## Q71DI1 (Dermcidin), Rattus norvegicus

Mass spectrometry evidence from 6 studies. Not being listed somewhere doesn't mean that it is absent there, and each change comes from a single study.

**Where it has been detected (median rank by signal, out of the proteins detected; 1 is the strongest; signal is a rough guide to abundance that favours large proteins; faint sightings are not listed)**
cerebral cortex [#220 of 3900 (1 study)]
cerebrospinal fluid [#290 of 480 (1 study)]
spinal dorsal horn [#1100 of 1700 (1 study)]
neurointermediate lobe of pituitary [#5200 of 7800 (1 study)]

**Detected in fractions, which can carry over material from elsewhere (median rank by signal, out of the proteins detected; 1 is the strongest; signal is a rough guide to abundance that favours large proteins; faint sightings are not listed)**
forebrain, nucleus [#110 of 850 (1 study)]
spleen, extracellular matrix extract [#100 of 480 (1 study)]